Methylthioribose-1-phosphate isomerase (VIT_11s0016g00830), Vitis vinifera

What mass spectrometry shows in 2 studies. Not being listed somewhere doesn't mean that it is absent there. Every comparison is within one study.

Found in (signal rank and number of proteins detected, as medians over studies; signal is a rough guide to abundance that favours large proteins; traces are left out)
• leaf petiole (Vitis vinifera with Grapevine red blotch virus) [rank 820 of 4000 (1 study)]
• leaf petiole [rank 860 of 3900 (1 study)]
• leaf [rank 1100 of 2900 (1 study)]
• leaf (Vitis vinifera with Grapevine red blotch virus) [rank 1100 of 3000 (1 study)]
• young leaf [rank 1300 of 2400 (1 study)]
• young leaf (Vitis vinifera with Grapevine red blotch virus) [rank 1500 of 2400 (1 study)]

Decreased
• veraison vs pre-veraison [berry mesocarp of Niagara Rosada grapevine]: 1.8-fold (n=3)